# mutL, DNA mismatch repair protein MutL in Escherichia coli [P23367]

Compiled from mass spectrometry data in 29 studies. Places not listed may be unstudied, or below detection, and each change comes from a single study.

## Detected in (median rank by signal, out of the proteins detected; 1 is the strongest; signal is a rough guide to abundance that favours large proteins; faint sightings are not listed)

  cultured cells (Escherichia coli with Escherichia phage hildybeyeler): no. 1000 of 2400 (1 study)
  cultured cells: no. 1200 of 2100 (20 studies, middle half 900 to 1300)
  cultured cells (Escherichia coli with Escherichia virus T7): no. 1400 of 2700 (1 study)
  biofilm: no. 1600 of 2400 (1 study)
  biofilm (Proteus mirabilis with Escherichia coli): no. 3700 of 5300 (1 study)

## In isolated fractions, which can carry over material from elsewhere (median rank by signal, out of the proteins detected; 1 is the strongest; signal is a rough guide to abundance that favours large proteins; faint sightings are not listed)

  cultured cells, protein aggregates: no. 450 of 2400 (1 study)

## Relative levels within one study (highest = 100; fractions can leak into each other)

  fractions of cultured cells: membrane vesicles 100, membrane vesicles, gradient fraction 8 97, membrane vesicles, gradient fraction 11 83, membrane vesicles, gradient fraction 10 83, down to membrane vesicles, gradient fraction 3 44

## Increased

  Escherichia coli K-12 cultures grown in LB; carbon starvation (4 h in M9 salts without carbon) vs exponential growth in LB: 2.5x (n=2)
  Escherichia coli BW25113 cells grown anaerobically in LB with nitrate; tusA deletion vs wild type: quantified only in ΔtusA (n=3)

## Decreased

  Escherichia coli W3110 Δrha cells carrying a rhamnose-inducible expression vector, grown in LB; periplasmic hGH production (Hbp signal peptide) vs empty vector: quantified only in empty vector (n=3)
  Escherichia coli W3110 Δrha cells carrying a rhamnose-inducible expression vector, grown in LB; periplasmic hGH production (OmpA signal peptide) vs empty vector: quantified only in empty vector (n=3)
  Escherichia coli K-12 MG1655 cells grown in Gutnick minimal medium and nitrogen-starved for 24 h; sdsR deletion vs wild type: 1.6x (n=3)

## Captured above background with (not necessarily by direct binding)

  pull-downs from Escherichia coli MG1655 lysate with His-tag immobilized DXPS; DXPS pull-down vs blank control: 4.3x (n=3, technical repeats)